DG 16:0_22:1

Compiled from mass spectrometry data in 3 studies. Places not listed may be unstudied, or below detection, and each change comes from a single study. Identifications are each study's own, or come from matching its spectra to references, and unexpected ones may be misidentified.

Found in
- Abram cells (Canis lupus familiaris)  1 study
- Angus cells (Canis lupus familiaris)  1 study
- Bliley cells (Canis lupus familiaris)  1 study
- CML10C2 cells (Canis lupus familiaris)  1 study
- CML6M cells (Canis lupus familiaris)  1 study
- CMT12 cells (Canis lupus familiaris)  1 study
- CMT27 cells (Canis lupus familiaris)  1 study
- CTAC cells (Canis lupus familiaris)  1 study
- Cindy-HSA cells (Canis lupus familiaris)  1 study
- D17 cells (Canis lupus familiaris)  1 study
- DH82 cells (Canis lupus familiaris)  1 study
- Den-HSA cells (Canis lupus familiaris)  1 study
- Gracie cells (Canis lupus familiaris)  1 study
- HMPOS cells (Canis lupus familiaris)  1 study
- Jones cells (Canis lupus familiaris)  1 study
- Kinsey cells (Canis lupus familiaris)  1 study
- McKinley cells (Canis lupus familiaris)  1 study
- Moresco cells (Canis lupus familiaris)  1 study
- Nike cells (Canis lupus familiaris)  1 study
- OS24 cells (Canis lupus familiaris)  1 study
- OSA8 cells (Canis lupus familiaris)  1 study
- PARKS cells (Canis lupus familiaris)  1 study
- SB cells (Canis lupus familiaris)  1 study
- STSA-1 cells (Canis lupus familiaris)  1 study
- Tyler1 cells (Canis lupus familiaris)  1 study
- Tyler2 cells (Canis lupus familiaris)  1 study
- Yamane cells (Canis lupus familiaris)  1 study
- MIA PaCa-2 cells (Homo sapiens)  1 study
- PANC-1 cells (Homo sapiens)  1 study
- brown adipose tissue (Mus musculus)  1 study
- skeletal muscle (Mus musculus)  1 study